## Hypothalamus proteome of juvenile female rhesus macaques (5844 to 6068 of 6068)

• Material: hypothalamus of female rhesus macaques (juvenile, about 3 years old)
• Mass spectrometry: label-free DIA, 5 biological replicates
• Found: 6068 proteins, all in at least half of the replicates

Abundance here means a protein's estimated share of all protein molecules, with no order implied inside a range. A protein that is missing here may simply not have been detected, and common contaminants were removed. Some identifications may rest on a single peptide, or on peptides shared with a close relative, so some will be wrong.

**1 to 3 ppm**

| gene or accession | name |
| --- | --- |
| A0A0H4LJI9 | Immunglobulin light chain variable region |
| A0A1D5Q4Y0 |  |
| A0A1D5QA67 |  |
| A0A1D5QCR4 |  |
| A0A1D5QJY6 |  |
| A0A1D5QN59 |  |
| A0A1D5QQX0 |  |
| A0A1D5QWZ2 |  |
| A0A1D5QXA5 |  |
| A0A1D5QXN0 |  |
| A0A1D5R1J0 |  |
| A0A1D5R3L6 |  |
| A0A1D5R473 |  |
| A0A1D5REA0 |  |
| A0A1D5RL07 |  |
| ADCY2 | Adenylate cyclase type 2 |
| ARHGAP6 | Rho GTPase activating protein 6 |
| ASCC1 | Activating signal cointegrator 1 complex subunit 1 |
| ATG4C | Cysteine protease |
| BBS1 | BBSome complex member BBS1 |
| BCAS2 | Pre-mRNA-splicing factor SPF27 |
| BICD1 | BICD cargo adaptor 1 |
| CD93 | Complement component C1q receptor |
| CDC42SE1 | CDC42 small effector protein 1 |
| CFH-L | Complement factor H-like protein |
| COA4 | Coiled-coil-helix-coiled-coil-helix domain-containing protein 8 |
| CTU1 | Cytoplasmic tRNA 2-thiolation protein 1 |
| CWF19L1 | CWF19-like protein 1 |
| DDX18 | ATP-dependent RNA helicase |
| DNAH8 | Dynein axonemal heavy chain 8 |
| DOC2B | Double C2-like domain-containing protein |
| DOHH | Deoxyhypusine hydroxylase |
| EFNA1 | Ephrin-A1 |
| EGK_04223 | L-serine deaminase |
| EGK_06718 | Ubiquitin carboxyl-terminal hydrolase |
| EGK_07275 | Tyrosine-protein kinase |
| EGK_08634 | Phenylethanolamine N-methyltransferase |
| EGK_10566 | Protein FAM98C |
| EGK_13943 | Peroxisomal ATPase PEX1 |
| EGK_17028 | Synaptopodin |
| EGK_17193 | Regulator of G-protein signaling 14 |
| F6Q8S5 |  |
| F6R9N7 |  |
| F6RY62 |  |
| F6SC78 |  |
| F6SXF3 |  |
| F6U6I0 |  |
| F6WRA7 |  |
| F7ALQ3 |  |
| F7C878 |  |
| F7FH71 |  |
| F7FHX8 |  |
| F7G7E9 |  |
| F7G828 |  |
| F7GUM1 |  |
| F7HF51 |  |
| FMNL1 | Formin like 1 |
| GABRA5 | Gamma-aminobutyric acid receptor subunit alpha-5 |
| GPRIN2 | G protein-regulated inducer of neurite outgrowth 2 |
| GRAMD1B | GRAM domain containing 1B |
| H9FXX3 |  |
| H9H423 |  |
| ITPR2 | Inositol 1,4,5-trisphosphate receptor |
| KCNIP1 | Potassium voltage-gated channel interacting protein 1 |
| LEMD2 | LEM domain-containing protein 2 |
| LMTK2 | Serine/threonine-protein kinase LMTK2 |
| LOC706971 | Caspase-1 |
| LRRC1 | Leucine-rich repeat-containing protein 1 |
| MAPK8IP1 | Mitogen-activated protein kinase 8 interacting protein 1 |
| MICU1 | Calcium uptake protein 1, mitochondrial |
| MIDEAS | Mitotic deacetylase associated SANT domain protein |
| MSH6 | DNA mismatch repair protein |
| NICOL1 | NELL2-interacting cell ontogeny regulator 1 |
| NMD3 | 60S ribosomal export protein NMD3 |
| NSG2 | Neuron-specific protein family member 2 |
| PCDHGA3 | Protocadherin gamma-A3 isoform 1 |
| PDE1C | Phosphodiesterase |
| PES1 | Pescadillo homolog |
| PHAX | Phosphorylated adapter RNA export protein |
| PLBD1 | Phospholipase B-like |
| PLIN4 | Perilipin 4 |
| PLXNA3 | Plexin-A3 |
| POLR2L | DNA-directed RNA polymerases I, II, and III subunit RPABC5 |
| PPP1R16B | Protein phosphatase 1 regulatory inhibitor subunit 16B |
| PPP1R3D | Protein phosphatase 1 regulatory subunit |
| PRR18 | Proline-rich protein 18 |
| PTGIS | Prostacyclin synthase |
| RABEP2 | Rab GTPase-binding effector protein 2 |
| RASA4 | Ras GTPase-activating protein 4 isoform 1 |
| RBM15 | RNA-binding protein 15 |
| RELN | Reelin |
| RHOF | Ras homolog family member F, filopodia associated |
| RIT2 | small monomeric GTPase |
| SCYL3 | Protein-associating with the carboxyl-terminal domain of ezrin |
| SERPINF1 | Serpin family F member 1 |
| SLC22A5 | Solute carrier family 22 member 5 |
| SLC25A17 | Peroxisomal membrane protein PMP34 |
| SLC35F1 | Solute carrier family 35 member F1 |
| SLC4A1AP | Solute carrier family 4 member 1 adaptor protein |
| SMG6 | Telomerase-binding protein EST1A |
| SNX29 | Sorting nexin 29 |
| SPTA1 | Spectrin alpha chain, erythrocytic 1 |
| STK4 | Serine/threonine-protein kinase 4 |
| SYBU | Syntabulin |
| TEP1 | Telomerase protein component 1 |
| TMC6 | Transmembrane channel-like protein |
| TMEM126B | Transmembrane protein 126B |
| TNS2 | Tensin-2 |
| TRMU | Mitochondrial tRNA-specific 2-thiouridylase 1 |
| UBA7 | Ubiquitin-like modifier-activating enzyme 7 |
| VANGL2 | Vang-like protein |
| VASN | Vasorin |
| VAV2 | Guanine nucleotide exchange factor VAV2 |
| WDR35 | WD repeat-containing protein 35 |
| WWC1 | WW and C2 domain containing 1 |
| ZC3H7A | Zinc finger CCCH-type containing 7A |
| ZMYND8 | Zinc finger MYND-type containing 8 |

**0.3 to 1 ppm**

| id | description |
| --- | --- |
| A0A1D5Q1H2 |  |
| A0A1D5Q460 |  |
| A0A1D5Q4T1 |  |
| A0A1D5QCZ5 |  |
| A0A1D5QFP1 |  |
| A0A1D5QH06 |  |
| A0A1D5QJ12 |  |
| A0A1D5QZV0 | Mitotic spindle assembly checkpoint protein MAD2A |
| A0A1D5R3J1 |  |
| A0A1D5R7C9 |  |
| A0A1D5RIC7 |  |
| A0A1D5RJM0 |  |
| A0A1D5RKR8 |  |
| ABCA7 | ATP binding cassette subfamily A member 7 |
| AEBP1 | Adipocyte enhancer-binding protein 1 |
| AFTPH | Aftiphilin |
| AKT2 | non-specific serine/threonine protein kinase |
| ANPEP | Aminopeptidase |
| AP5Z1 | Adaptor related protein complex 5 subunit zeta 1 |
| ATG4D | Cysteine protease |
| BCAR3 | BCAR3 adaptor protein, NSP family member |
| BID | BH3-interacting domain death agonist |
| C1QL2 | Adiponectin I |
| CCDC28A | Coiled-coil domain containing 28A |
| CD14 | Monocyte differentiation antigen CD14 |
| CHAMP1 | Chromosome alignment-maintaining phosphoprotein 1 |
| CNOT11 | CCR4-NOT transcription complex subunit 11 |
| CNTN6 | Contactin 6 |
| CRADD | Death domain-containing protein CRADD |
| CYB561 | Transmembrane ascorbate-dependent reductase CYB561 |
| CYP2S1 | Cytochrome P450 |
| DDX39A | RNA helicase |
| DHTKD1 | 2-oxoadipate dehydrogenase complex component E1 |
| DOLK | dolichol kinase |
| EBNA1BP2 | rRNA-processing protein EBP2 |
| EGK_00764 | FYVE-type domain-containing protein |
| EGK_02203 | Collagen alpha-3(IX) chain |
| EGK_05560 | Small ribosomal subunit protein uS5m |
| EGK_13616 | General transcription factor II-I |
| EGK_16596 | Ceramide transfer protein |
| EGK_17261 | Hflx-type G domain-containing protein |
| EGK_18054 | Importin N-terminal domain-containing protein |
| ELAC2 | Zinc phosphodiesterase ELAC protein 2 |
| F6QKR4 |  |
| F6RD69 |  |
| F6T0F9 |  |
| F6VE23 |  |
| GEMIN4 | Gem nuclear organelle associated protein 4 |
| GPC3 | Glypican-3 |
| HDDC3 | Guanosine-3',5'-bis(diphosphate) 3'-pyrophosphohydrolase MESH1 |
| IGFBP2 | Insulin-like growth factor-binding protein 2 |
| IGSF3 | Immunoglobulin superfamily member 3 |
| INPP5J | Phosphatidylinositol 4,5-bisphosphate 5-phosphatase A |
| INTS6L | Integrator complex subunit 6 like |
| KDELR1 | ER lumen protein-retaining receptor |
| LEMD3 | Inner nuclear membrane protein Man1 |
| MAGED1 | MAGE family member D1 |
| Mamu-A4 | A4 protein |
| MAP2K5 | Dual specificity mitogen-activated protein kinase kinase 5 |
| MED1 | Mediator of RNA polymerase II transcription subunit 1 |
| MED29 | Mediator of RNA polymerase II transcription subunit 29 |
| MGAT5 | alpha-1,6-mannosyl-glycoprotein 6-beta-N-acetylglucosaminyltransferase |
| MTPAP | Mitochondrial poly(A) polymerase |
| OLFML3 | Homeodomain interacting protein kinase 1 |
| PALM2-AKAP2 | PALM2-AKAP2 protein isoform 2 |
| PGAM2 | Phosphoglycerate mutase |
| PHLDA3 | Pleckstrin homology-like domain family A member 3 |
| POLRMT | DNA-directed RNA polymerase |
| PPP1R8 | Nuclear inhibitor of protein phosphatase 1 |
| PVALB | Parvalbumin |
| PYCR2 | Pyrroline-5-carboxylate reductase |
| RBBP5 | Retinoblastoma-binding protein 5 |
| RMDN2 | Regulator of microtubule dynamics protein 2 |
| RNF149 | E3 ubiquitin-protein ligase RNF149 |
| RNF157 | E3 ubiquitin-protein ligase |
| RNF20 | E3 ubiquitin protein ligase |
| SCAPER | S-phase cyclin A associated protein in the ER |
| SERPIND1 | Heparin cofactor 2 |
| SHANK3 | SH3 and multiple ankyrin repeat domains protein 3 |
| SIPA1L2 | Signal induced proliferation associated 1 like 2 |
| SLC35E1 | Solute carrier family 35 member E1 |
| SLITRK4 | SLIT and NTRK like family member 4 |
| SMIM1 | Small integral membrane protein 1 |
| SMUG1 | Single-strand selective monofunctional uracil DNA glycosylase |
| SMYD4 | Protein-lysine N-methyltransferase SMYD4 |
| SPATA33 | Spermatosis associated 33 |
| SRCAP | Snf2 related CREBBP activator protein |
| SSH1 | Protein phosphatase Slingshot homolog 1 |
| STK16 | Serine/threonine-protein kinase 16 |
| TAP2 | Antigen peptide transporter 2 |
| THOC2 | THO complex subunit 2 |
| TIMP3 | Metalloproteinase inhibitor 3 |
| TMEM130 | Transmembrane protein 130 |
| TNFAIP2 | Tumor necrosis factor alpha-induced protein 2 |
| TNIP1 | TNFAIP3-interacting protein 1 |
| TOR1B | Torsin family 1 member B |
| TRMT5 | tRNA (guanine(37)-N1)-methyltransferase |
| TRRAP | Transformation/transcription domain associated protein |
| UBTD2 | Ubiquitin domain containing 2 |
| UTP18 | U3 small nucleolar RNA-associated protein 18 homolog |
| YEATS4 | YEATS domain containing 4 |
| ZEB2 | Zinc finger E-box-binding homeobox 2 |

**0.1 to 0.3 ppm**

| gene or accession | description |
| --- | --- |
| A0A1D5Q6I5 |  |
| A0A1D5QBY9 |  |
| A0A1D5QWJ0 |  |
| CYP20A1 | Cytochrome P450 family 20 subfamily A member 1 |
| TRIM26 | Tripartite motif-containing protein 26 |
| ZKSCAN1 | Zinc finger protein with KRAB and SCAN domains 1 |